Proteins of skimmed human breast milk, pooled across mothers with and without allergy [1-232 of 464]

Breast milk from mothers in a Canadian general-population birth cohort was skimmed by centrifugation to remove fat, digested with trypsin on a filter, and analysed by shotgun proteomics. The mothers were chosen to cover every combination of maternal allergy and later allergy in the child, where allergy meant food allergy, eczema, allergic rhinitis or asthma. All of these groups are pooled here to give a general picture of the milk proteome.

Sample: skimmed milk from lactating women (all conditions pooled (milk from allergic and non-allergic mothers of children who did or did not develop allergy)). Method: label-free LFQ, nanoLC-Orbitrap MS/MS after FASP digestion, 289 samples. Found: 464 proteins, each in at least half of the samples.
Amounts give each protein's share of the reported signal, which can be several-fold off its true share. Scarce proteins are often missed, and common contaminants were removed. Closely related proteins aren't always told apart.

{"rank": 1, "id": "LALBA", "protein": "Alpha-lactalbumin", "share (%)": 26}
{"rank": 2, "id": "CSN2", "protein": "Beta-casein", "share (%)": 15}
{"rank": 3, "id": "CSN1S1", "protein": "Alpha-S1-casein", "share (%)": 11}
{"rank": 4, "id": "LTF", "protein": "Lactotransferrin", "share (%)": 7.3}
{"rank": 5, "id": "CSN3", "protein": "Kappa-casein", "share (%)": 5.2}
{"rank": 6, "id": "ALB", "protein": "Albumin", "share (%)": 4.6}
{"rank": 7, "id": "SPP1", "protein": "Osteopontin", "share (%)": 3}
{"rank": 8, "id": "Q96K68", "protein": "cDNA FLJ14473 fis, clone MAMMA1001080, highly similar to Homo sapiens SNC73 protein (SNC73) mRNA", "share (%)": 2.9}
{"rank": 9, "id": "LYZ", "protein": "Lysozyme C", "share (%)": 2.2}
{"rank": 10, "id": "CEL", "protein": "Bile salt-activated lipase", "share (%)": 2.2}
{"rank": 11, "id": "PIGR", "protein": "Polymeric immunoglobulin receptor", "share (%)": 2}
{"rank": 12, "id": "Q7Z2U7", "protein": "Ig-like domain-containing protein", "share (%)": 1.6}
{"rank": 13, "id": "JCHAIN", "protein": "Immunoglobulin J chain", "share (%)": 1.4}
{"rank": 14, "id": "W8QEY1", "protein": "Lactotransferrin", "share (%)": 1}
{"rank": 15, "id": "IGKC", "protein": "Immunoglobulin kappa constant", "share (%)": 0.74}
{"rank": 16, "id": "XDH", "protein": "Xanthine dehydrogenase/oxidase", "share (%)": 0.43}
{"rank": 17, "id": "CLU", "protein": "Clusterin", "share (%)": 0.34}
{"rank": 18, "id": "B2M", "protein": "Beta-2-microglobulin", "share (%)": 0.3}
{"rank": 19, "id": "FABP3", "protein": "Fatty acid-binding protein, heart", "share (%)": 0.23}
{"rank": 20, "id": "ACTB", "protein": "Actin, cytoplasmic 1", "share (%)": 0.21}
{"rank": 21, "id": "MRC1", "protein": "Macrophage mannose receptor 1", "share (%)": 0.21}
{"rank": 22, "id": "CD14", "protein": "Monocyte differentiation antigen CD14", "share (%)": 0.19}
{"rank": 23, "id": "BTN1A1", "protein": "Butyrophilin subfamily 1 member A1", "share (%)": 0.18}
{"rank": 24, "id": "SERPINA1", "protein": "Alpha-1-antitrypsin", "share (%)": 0.17}
{"rank": 25, "id": "SERPINA3", "protein": "Alpha-1-antichymotrypsin", "share (%)": 0.17}
{"rank": 26, "id": "IGHG1", "protein": "Immunoglobulin heavy constant gamma 1", "share (%)": 0.13}
{"rank": 27, "id": "FASN", "protein": "Fatty acid synthase", "share (%)": 0.12}
{"rank": 28, "id": "CST3", "protein": "Cystatin-C", "share (%)": 0.11}
{"rank": 29, "id": "APOA1", "protein": "Apolipoprotein A-I", "share (%)": 0.098}
{"rank": 30, "id": "PDCD6IP", "protein": "Programmed cell death 6-interacting protein", "share (%)": 0.088}
{"rank": 31, "id": "MFGE8", "protein": "", "share (%)": 0.083}
{"rank": 32, "id": "C3", "protein": "Complement C3", "share (%)": 0.074}
{"rank": 33, "id": "CA6", "protein": "Carbonic anhydrase 6", "share (%)": 0.07}
{"rank": 34, "id": "HEL-S-51", "protein": "Vitamin D-binding protein", "share (%)": 0.07}
{"rank": 35, "id": "LGALS3BP", "protein": "Galectin-3-binding protein", "share (%)": 0.06}
{"rank": 36, "id": "IGLC3", "protein": "Immunoglobulin lambda constant 3", "share (%)": 0.059}
{"rank": 37, "id": "CD59", "protein": "CD59 glycoprotein", "share (%)": 0.056}
{"rank": 38, "id": "IGHM", "protein": "Immunoglobulin heavy constant mu", "share (%)": 0.055}
{"rank": 39, "id": "CHRDL2", "protein": "Chordin-like protein 2", "share (%)": 0.055}
{"rank": 40, "id": "A0A5C2GUJ3", "protein": "IG c1181_heavy_IGHV3-30_IGHD2-21_IGHJ3", "share (%)": 0.05}
{"rank": 41, "id": "A0A5C2GLY4", "protein": "IG c1232_heavy_IGHV5-51_IGHD2-2_IGHJ6", "share (%)": 0.048}
{"rank": 42, "id": "ENO1", "protein": "Alpha-enolase", "share (%)": 0.047}
{"rank": 43, "id": "ALDOA", "protein": "Fructose-bisphosphate aldolase A", "share (%)": 0.046}
{"rank": 44, "id": "APOA2", "protein": "Apolipoprotein A-II", "share (%)": 0.044}
{"rank": 45, "id": "NUCB2", "protein": "Nucleobindin-2", "share (%)": 0.043}
{"rank": 46, "id": "FSTL1", "protein": "Follistatin-related protein 1", "share (%)": 0.042}
{"rank": 47, "id": "C4A", "protein": "Complement C4-A", "share (%)": 0.042}
{"rank": 48, "id": "MUC1", "protein": "Mucin-1", "share (%)": 0.042}
{"rank": 49, "id": "DKFZp686E23209", "protein": "Ig-like domain-containing protein", "share (%)": 0.041}
{"rank": 50, "id": "LPL", "protein": "Lipoprotein lipase", "share (%)": 0.041}
{"rank": 51, "id": "PARK7", "protein": "Parkinson disease protein 7", "share (%)": 0.041}
{"rank": 52, "id": "B4GALT1", "protein": "Beta-1,4-galactosyltransferase 1", "share (%)": 0.04}
{"rank": 53, "id": "SOSTDC1", "protein": "Sclerostin domain-containing protein 1", "share (%)": 0.039}
{"rank": 54, "id": "ITPR2", "protein": "Inositol 1,4,5-trisphosphate-gated calcium channel ITPR2", "share (%)": 0.038}
{"rank": 55, "id": "UGP2", "protein": "UTP--glucose-1-phosphate uridylyltransferase", "share (%)": 0.038}
{"rank": 56, "id": "Q6ZW64", "protein": "cDNA FLJ41552 fis, clone COLON2004478, highly similar to Protein Tro alpha1 H,myeloma", "share (%)": 0.037}
{"rank": 57, "id": "HMFT1766", "protein": "Leucine-rich alpha-2-glycoprotein", "share (%)": 0.035}
{"rank": 58, "id": "AMY1A/AMY1C/AMY1B", "protein": "Alpha-amylase 1A", "share (%)": 0.035}
{"rank": 59, "id": "IGL@", "protein": "IGL@ protein", "share (%)": 0.033}
{"rank": 60, "id": "B4DPR2", "protein": "Albumin", "share (%)": 0.032}
{"rank": 61, "id": "RRBP1", "protein": "Ribosome-binding protein 1", "share (%)": 0.032}
{"rank": 62, "id": "TPM1", "protein": "Tropomyosin 1", "share (%)": 0.032}
{"rank": 63, "id": "NUCB1", "protein": "Nucleobindin-1", "share (%)": 0.029}
{"rank": 64, "id": "LDHB", "protein": "L-lactate dehydrogenase B chain", "share (%)": 0.029}
{"rank": 65, "id": "LPO", "protein": "Lactoperoxidase", "share (%)": 0.029}
{"rank": 66, "id": "DPP7", "protein": "Dipeptidyl peptidase 2", "share (%)": 0.029}
{"rank": 67, "id": "KNG1", "protein": "Kininogen-1", "share (%)": 0.028}
{"rank": 68, "id": "NOD1", "protein": "Nucleotide-binding oligomerization domain-containing protein 1", "share (%)": 0.028}
{"rank": 69, "id": "VTN", "protein": "Vitronectin", "share (%)": 0.027}
{"rank": 70, "id": "A8K008", "protein": "Ig-like domain-containing protein", "share (%)": 0.027}
{"rank": 71, "id": "IGKV4-1", "protein": "Ig kappa chain V-IV region", "share (%)": 0.027}
{"rank": 72, "id": "NHERF1", "protein": "Na(+)/H(+) exchange regulatory cofactor NHE-RF1", "share (%)": 0.026}
{"rank": 73, "id": "PPIA", "protein": "Peptidyl-prolyl cis-trans isomerase A", "share (%)": 0.026}
{"rank": 74, "id": "PTPRF", "protein": "Receptor-type tyrosine-protein phosphatase F", "share (%)": 0.025}
{"rank": 75, "id": "HP", "protein": "Haptoglobin", "share (%)": 0.025}
{"rank": 76, "id": "APOE", "protein": "Apolipoprotein E", "share (%)": 0.025}
{"rank": 77, "id": "YWHAZ", "protein": "14-3-3 protein zeta/delta", "share (%)": 0.024}
{"rank": 78, "id": "QSOX1", "protein": "Sulfhydryl oxidase 1", "share (%)": 0.024}
{"rank": 79, "id": "CNDP2", "protein": "Cytosolic non-specific dipeptidase", "share (%)": 0.024}
{"rank": 80, "id": "PLIN2", "protein": "Perilipin-2", "share (%)": 0.023}
{"rank": 81, "id": "AHSG", "protein": "Alpha-2-HS-glycoprotein", "share (%)": 0.023}
{"rank": 82, "id": "YWHAE", "protein": "14-3-3 protein epsilon", "share (%)": 0.022}
{"rank": 83, "id": "DDAH1", "protein": "N(G),N(G)-dimethylarginine dimethylaminohydrolase 1", "share (%)": 0.022}
{"rank": 84, "id": "IGFBP2", "protein": "Insulin-like growth factor-binding protein 2", "share (%)": 0.022}
{"rank": 85, "id": "CD36", "protein": "Platelet glycoprotein 4", "share (%)": 0.022}
{"rank": 86, "id": "B4E1B2", "protein": "Serotransferrin", "share (%)": 0.021}
{"rank": 87, "id": "ITIH1", "protein": "Inter-alpha-trypsin inhibitor heavy chain H1", "share (%)": 0.02}
{"rank": 88, "id": "DSP", "protein": "Desmoplakin", "share (%)": 0.02}
{"rank": 89, "id": "ORM1", "protein": "Alpha-1-acid glycoprotein 1", "share (%)": 0.02}
{"rank": 90, "id": "PTHLH", "protein": "Parathyroid hormone-related protein", "share (%)": 0.019}
{"rank": 91, "id": "GAPDH", "protein": "Glyceraldehyde-3-phosphate dehydrogenase", "share (%)": 0.019}
{"rank": 92, "id": "PGM1", "protein": "Phosphoglucomutase-1", "share (%)": 0.019}
{"rank": 93, "id": "PSAP", "protein": "Prosaposin", "share (%)": 0.019}
{"rank": 94, "id": "Q6GMW6", "protein": "Ig-like domain-containing protein", "share (%)": 0.019}
{"rank": 95, "id": "A0A5C2G131", "protein": "IGL c2859_light_IGKV3-11_IGKJ5", "share (%)": 0.019}
{"rank": 96, "id": "SFN", "protein": "14-3-3 protein sigma", "share (%)": 0.018}
{"rank": 97, "id": "PYGB", "protein": "Glycogen phosphorylase, brain form", "share (%)": 0.018}
{"rank": 98, "id": "DYNC1H1", "protein": "Cytoplasmic dynein 1 heavy chain 1", "share (%)": 0.018}
{"rank": 99, "id": "KLK6", "protein": "Kallikrein-6", "share (%)": 0.018}
{"rank": 100, "id": "P0DOX7", "protein": "Immunoglobulin kappa light chain", "share (%)": 0.017}
{"rank": 101, "id": "PPIB", "protein": "Peptidyl-prolyl cis-trans isomerase B", "share (%)": 0.017}
{"rank": 102, "id": "TTR", "protein": "Transthyretin", "share (%)": 0.017}
{"rank": 103, "id": "PRDX1", "protein": "Peroxiredoxin-1", "share (%)": 0.017}
{"rank": 104, "id": "A2KBC6", "protein": "Anti-FactorVIII scFv", "share (%)": 0.017}
{"rank": 105, "id": "CD81", "protein": "CD81 antigen", "share (%)": 0.017}
{"rank": 106, "id": "HSPA8", "protein": "Heat shock cognate 71 kDa protein", "share (%)": 0.017}
{"rank": 107, "id": "A0A5C2GRY9", "protein": "IG c1673_heavy_IGHV3-7_IGHD2-2_IGHJ6", "share (%)": 0.016}
{"rank": 108, "id": "EZR", "protein": "Ezrin", "share (%)": 0.016}
{"rank": 109, "id": "DKFZp686J1372", "protein": "Epididymis luminal protein 189", "share (%)": 0.016}
{"rank": 110, "id": "TCN1", "protein": "Transcobalamin-1", "share (%)": 0.016}
{"rank": 111, "id": "RAB10", "protein": "Ras-related protein Rab-10", "share (%)": 0.016}
{"rank": 112, "id": "NPNT", "protein": "Nephronectin", "share (%)": 0.016}
{"rank": 113, "id": "AKR7A2", "protein": "Aflatoxin B1 aldehyde reductase member 2", "share (%)": 0.015}
{"rank": 114, "id": "APOH", "protein": "Beta-2-glycoprotein 1", "share (%)": 0.015}
{"rank": 115, "id": "P0DOX2", "protein": "Immunoglobulin alpha-2 heavy chain", "share (%)": 0.015}
{"rank": 116, "id": "APOA4", "protein": "Apolipoprotein A-IV", "share (%)": 0.015}
{"rank": 117, "id": "GDI2", "protein": "Rab GDP dissociation inhibitor beta", "share (%)": 0.014}
{"rank": 118, "id": "SERPING1", "protein": "Plasma protease C1 inhibitor", "share (%)": 0.014}
{"rank": 119, "id": "CFL1", "protein": "Cofilin-1", "share (%)": 0.014}
{"rank": 120, "id": "IGHG3", "protein": "Immunoglobulin heavy constant gamma 3", "share (%)": 0.014}
{"rank": 121, "id": "PEBP1", "protein": "Phosphatidylethanolamine-binding protein 1", "share (%)": 0.014}
{"rank": 122, "id": "MSN", "protein": "Moesin", "share (%)": 0.014}
{"rank": 123, "id": "PLIN3", "protein": "Perilipin-3", "share (%)": 0.014}
{"rank": 124, "id": "ARHGDIA", "protein": "Rho GDP-dissociation inhibitor 1", "share (%)": 0.014}
{"rank": 125, "id": "COPA", "protein": "Coatomer subunit alpha", "share (%)": 0.013}
{"rank": 126, "id": "GSN", "protein": "Gelsolin", "share (%)": 0.012}
{"rank": 127, "id": "ALDH9A1", "protein": "4-trimethylaminobutyraldehyde dehydrogenase", "share (%)": 0.012}
{"rank": 128, "id": "CFB", "protein": "Complement factor B", "share (%)": 0.012}
{"rank": 129, "id": "VCP", "protein": "Transitional endoplasmic reticulum ATPase", "share (%)": 0.012}
{"rank": 130, "id": "IDH1", "protein": "Isocitrate dehydrogenase [NADP] cytoplasmic", "share (%)": 0.012}
{"rank": 131, "id": "A0A384MDZ8", "protein": "Alpha-aminoadipic semialdehyde dehydrogenase", "share (%)": 0.012}
{"rank": 132, "id": "HSP90AA1", "protein": "Heat shock protein HSP 90-alpha", "share (%)": 0.012}
{"rank": 133, "id": "TNFRSF11B", "protein": "Tumor necrosis factor receptor superfamily member 11B", "share (%)": 0.012}
{"rank": 134, "id": "SERPINC1", "protein": "Antithrombin-III", "share (%)": 0.011}
{"rank": 135, "id": "UbC", "protein": "Ubiquitin C", "share (%)": 0.011}
{"rank": 136, "id": "SDC2", "protein": "Syndecan-2", "share (%)": 0.011}
{"rank": 137, "id": "EEF1A1P5/EEF1A1", "protein": "Putative elongation factor 1-alpha-like 3", "share (%)": 0.011}
{"rank": 138, "id": "IGHG4", "protein": "Immunoglobulin heavy constant gamma 4", "share (%)": 0.011}
{"rank": 139, "id": "CALR", "protein": "Calreticulin", "share (%)": 0.011}
{"rank": 140, "id": "A1BG", "protein": "Alpha-1B-glycoprotein", "share (%)": 0.011}
{"rank": 141, "id": "FGA", "protein": "Fibrinogen alpha chain", "share (%)": 0.011}
{"rank": 142, "id": "SDC4", "protein": "Syndecan-4", "share (%)": 0.011}
{"rank": 143, "id": "S6AWE6", "protein": "IgG L chain", "share (%)": 0.011}
{"rank": 144, "id": "PFN1", "protein": "Profilin-1", "share (%)": 0.01}
{"rank": 145, "id": "A0A5C2GL63", "protein": "IG c56_heavy_IGHV3-49_IGHD1-7_IGHJ4", "share (%)": 0.01}
{"rank": 146, "id": "AZGP1", "protein": "Zinc-alpha-2-glycoprotein", "share (%)": 0.01}
{"rank": 147, "id": "A0A4P8J9P8", "protein": "IgK_IGKV1-39", "share (%)": 0.01}
{"rank": 148, "id": "PGK1", "protein": "Phosphoglycerate kinase 1", "share (%)": 0.0099}
{"rank": 149, "id": "PRDX2", "protein": "Peroxiredoxin-2", "share (%)": 0.0096}
{"rank": 150, "id": "S100A16", "protein": "Protein S100-A16", "share (%)": 0.0096}
{"rank": 151, "id": "SOD1", "protein": "Superoxide dismutase [Cu-Zn]", "share (%)": 0.0095}
{"rank": 152, "id": "FOLR1", "protein": "Folate receptor alpha", "share (%)": 0.0094}
{"rank": 153, "id": "TKT", "protein": "Transketolase", "share (%)": 0.0094}
{"rank": 154, "id": "P4HB", "protein": "Protein disulfide-isomerase", "share (%)": 0.0094}
{"rank": 155, "id": "A0A5C2GC73", "protein": "IGL c3913_light_IGKV2D-28_IGKJ2", "share (%)": 0.0092}
{"rank": 156, "id": "B3VMW0", "protein": "Lactotransferrin", "share (%)": 0.0092}
{"rank": 157, "id": "NPC2", "protein": "NPC intracellular cholesterol transporter 2", "share (%)": 0.0089}
{"rank": 158, "id": "YWHAB", "protein": "14-3-3 protein beta/alpha", "share (%)": 0.0089}
{"rank": 159, "id": "HSPB1", "protein": "Heat shock protein beta-1", "share (%)": 0.0088}
{"rank": 160, "id": "ITIH4", "protein": "Inter-alpha-trypsin inhibitor heavy chain H4", "share (%)": 0.0088}
{"rank": 161, "id": "C4B", "protein": "Complement C4-B", "share (%)": 0.0088}
{"rank": 162, "id": "TPI1", "protein": "Triosephosphate isomerase", "share (%)": 0.0086}
{"rank": 163, "id": "CP", "protein": "Ceruloplasmin", "share (%)": 0.0086}
{"rank": 164, "id": "NME2", "protein": "Nucleoside diphosphate kinase B", "share (%)": 0.0086}
{"rank": 165, "id": "SDCBP", "protein": "Syntenin-1", "share (%)": 0.0083}
{"rank": 166, "id": "APOB", "protein": "Apolipoprotein B-100", "share (%)": 0.0083}
{"rank": 167, "id": "CCT3", "protein": "T-complex protein 1 subunit gamma", "share (%)": 0.0082}
{"rank": 168, "id": "ZG16B", "protein": "Pancreatic adenocarcinoma up-regulated factor", "share (%)": 0.0082}
{"rank": 169, "id": "SERPINF2", "protein": "Alpha-2-antiplasmin", "share (%)": 0.0082}
{"rank": 170, "id": "YWHAG", "protein": "14-3-3 protein gamma", "share (%)": 0.0081}
{"rank": 171, "id": "PDIA3", "protein": "Protein disulfide-isomerase A3", "share (%)": 0.0079}
{"rank": 172, "id": "RHOA", "protein": "Transforming protein RhoA", "share (%)": 0.0079}
{"rank": 173, "id": "SCPEP1", "protein": "Retinoid-inducible serine carboxypeptidase", "share (%)": 0.0078}
{"rank": 174, "id": "EGF", "protein": "Pro-epidermal growth factor", "share (%)": 0.0077}
{"rank": 175, "id": "SDF4", "protein": "45 kDa calcium-binding protein", "share (%)": 0.0077}
{"rank": 176, "id": "DDR1", "protein": "Epithelial discoidin domain-containing receptor 1", "share (%)": 0.0077}
{"rank": 177, "id": "APOD", "protein": "Apolipoprotein D", "share (%)": 0.0074}
{"rank": 178, "id": "STOM", "protein": "Stomatin", "share (%)": 0.0074}
{"rank": 179, "id": "A0A5C2GPB1", "protein": "IG c1225_heavy_IGHV3-30_IGHD3-3_IGHJ4", "share (%)": 0.0073}
{"rank": 180, "id": "CD9", "protein": "CD9 antigen", "share (%)": 0.0073}
{"rank": 181, "id": "DPYSL2", "protein": "Dihydropyrimidinase-related protein 2", "share (%)": 0.0072}
{"rank": 182, "id": "ARF1", "protein": "ADP-ribosylation factor 1", "share (%)": 0.0071}
{"rank": 183, "id": "GPRC5B", "protein": "G-protein coupled receptor family C group 5 member B", "share (%)": 0.007}
{"rank": 184, "id": "MDH1", "protein": "Malate dehydrogenase, cytoplasmic", "share (%)": 0.007}
{"rank": 185, "id": "FAT2", "protein": "Protocadherin Fat 2", "share (%)": 0.007}
{"rank": 186, "id": "PSMD13", "protein": "26S proteasome non-ATPase regulatory subunit 13", "share (%)": 0.0069}
{"rank": 187, "id": "GLIPR2", "protein": "Golgi-associated plant pathogenesis-related protein 1", "share (%)": 0.0067}
{"rank": 188, "id": "MATN2", "protein": "Matrilin-2", "share (%)": 0.0065}
{"rank": 189, "id": "TIMP1", "protein": "Metalloproteinase inhibitor 1", "share (%)": 0.0065}
{"rank": 190, "id": "MUC4", "protein": "Mucin 4, cell surface associated", "share (%)": 0.0064}
{"rank": 191, "id": "HSP90AB1", "protein": "Heat shock protein HSP 90-beta", "share (%)": 0.0064}
{"rank": 192, "id": "CLIC1", "protein": "Chloride intracellular channel protein 1", "share (%)": 0.0063}
{"rank": 193, "id": "RAB11B/RAB11A", "protein": "Ras-related protein Rab-11B", "share (%)": 0.0063}
{"rank": 194, "id": "O43234", "protein": "Rheumatoid factor RF-ET13", "share (%)": 0.0061}
{"rank": 195, "id": "PLG", "protein": "Plasminogen", "share (%)": 0.0061}
{"rank": 196, "id": "EIF3A", "protein": "Eukaryotic translation initiation factor 3 subunit A", "share (%)": 0.0061}
{"rank": 197, "id": "A0A5C2GVT8", "protein": "IG c1695_light_IGLV1-47_IGLJ2", "share (%)": 0.006}
{"rank": 198, "id": "GMDS", "protein": "GDP-mannose 4,6 dehydratase", "share (%)": 0.0059}
{"rank": 199, "id": "A0A5C2G6D1", "protein": "IGH c465_heavy__IGHV1-69_IGHD3-9_IGHJ6", "share (%)": 0.0059}
{"rank": 200, "id": "PABPC1", "protein": "Polyadenylate-binding protein 1", "share (%)": 0.0058}
{"rank": 201, "id": "HPX", "protein": "Hemopexin", "share (%)": 0.0058}
{"rank": 202, "id": "DAG1", "protein": "Dystroglycan 1", "share (%)": 0.0058}
{"rank": 203, "id": "RAB18", "protein": "Ras-related protein Rab-18", "share (%)": 0.0057}
{"rank": 204, "id": "HAPLN3", "protein": "Hyaluronan and proteoglycan link protein 3", "share (%)": 0.0057}
{"rank": 205, "id": "GPX3", "protein": "Glutathione peroxidase 3", "share (%)": 0.0057}
{"rank": 206, "id": "LGMN", "protein": "Legumain", "share (%)": 0.0056}
{"rank": 207, "id": "ITIH2", "protein": "Inter-alpha-trypsin inhibitor heavy chain H2", "share (%)": 0.0056}
{"rank": 208, "id": "PODXL", "protein": "Podocalyxin", "share (%)": 0.0056}
{"rank": 209, "id": "FAM3B", "protein": "Protein FAM3B", "share (%)": 0.0056}
{"rank": 210, "id": "ANGPTL4", "protein": "Angiopoietin-related protein 4", "share (%)": 0.0056}
{"rank": 211, "id": "TNFSF10", "protein": "Tumor necrosis factor ligand superfamily member 10", "share (%)": 0.0055}
{"rank": 212, "id": "RAB1A", "protein": "Ras-related protein Rab-1A", "share (%)": 0.0054}
{"rank": 213, "id": "TMSB10", "protein": "Thymosin beta-10", "share (%)": 0.0054}
{"rank": 214, "id": "PGAM1", "protein": "Phosphoglycerate mutase 1", "share (%)": 0.0054}
{"rank": 215, "id": "LAP3", "protein": "Cytosol aminopeptidase", "share (%)": 0.0053}
{"rank": 216, "id": "EIF5A", "protein": "Eukaryotic translation initiation factor 5A-1", "share (%)": 0.0053}
{"rank": 217, "id": "OLAH", "protein": "S-acyl fatty acid synthase thioesterase, medium chain", "share (%)": 0.0053}
{"rank": 218, "id": "SND1", "protein": "Staphylococcal nuclease domain-containing protein 1", "share (%)": 0.0052}
{"rank": 219, "id": "GFUS", "protein": "GDP-L-fucose synthase", "share (%)": 0.0052}
{"rank": 220, "id": "A0A5C2GS13", "protein": "IG c275_light_IGKV3-20_IGKJ2", "share (%)": 0.0052}
{"rank": 221, "id": "A0A5C2GE75", "protein": "IG c662_heavy_IGHV3-23_IGHD1-26_IGHJ4", "share (%)": 0.0052}
{"rank": 222, "id": "AKR1A1", "protein": "Aldo-keto reductase family 1 member A1", "share (%)": 0.0051}
{"rank": 223, "id": "C4BPA", "protein": "C4b-binding protein alpha chain", "share (%)": 0.005}
{"rank": 224, "id": "YWHAH", "protein": "14-3-3 protein eta", "share (%)": 0.005}
{"rank": 225, "id": "FDPS", "protein": "Farnesyl pyrophosphate synthase", "share (%)": 0.005}
{"rank": 226, "id": "C9", "protein": "Complement component C9", "share (%)": 0.0049}
{"rank": 227, "id": "NAGLU", "protein": "Alpha-N-acetylglucosaminidase", "share (%)": 0.0048}
{"rank": 228, "id": "SIL1", "protein": "Nucleotide exchange factor SIL1", "share (%)": 0.0048}
{"rank": 229, "id": "CMPK1", "protein": "UMP-CMP kinase", "share (%)": 0.0047}
{"rank": 230, "id": "CTSD", "protein": "Cathepsin D", "share (%)": 0.0047}
{"rank": 231, "id": "PPA1", "protein": "Inorganic pyrophosphatase", "share (%)": 0.0046}
{"rank": 232, "id": "Gc", "protein": "Vitamin D binding protein", "share (%)": 0.0046}

Alpha-lactalbumin and the caseins lead the list, followed by antimicrobial whey proteins such as lactotransferrin and lysozyme, and by osteopontin and bile salt-activated lipase. Parts of secretory IgA are prominent, including the polymeric immunoglobulin receptor, the J chain and kappa light chain. Milk fat globule membrane proteins such as xanthine dehydrogenase/oxidase, butyrophilin and MFGE8 remain detectable despite skimming, and serum-derived proteins such as albumin and alpha-1-antitrypsin are also present. Values are each protein's share of the summed measured intensity, not absolute amounts.